# Canis lupus ALDH5A1, Succinate-semialdehyde dehydrogenase

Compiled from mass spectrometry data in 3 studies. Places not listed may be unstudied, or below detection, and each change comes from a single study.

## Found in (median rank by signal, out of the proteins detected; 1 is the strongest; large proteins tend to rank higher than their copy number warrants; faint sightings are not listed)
- MDCK cells (Canis lupus familiaris with Influenza A virus) | rank 550 of 1300 (1 study)
- SI-6 cells (Canis lupus familiaris with Influenza A virus) | rank 610 of 1300 (1 study)
- endothelial colony-forming cells | rank 5000 of 7200 (1 study)

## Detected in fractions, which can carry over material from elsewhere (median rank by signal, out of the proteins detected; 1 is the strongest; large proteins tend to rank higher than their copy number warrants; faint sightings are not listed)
- proximal colon, mucus | rank 550 of 3200 (1 study)
- distal colon, mucus | rank 600 of 3600 (1 study)
- cecum, mucus | rank 540 of 2700 (1 study)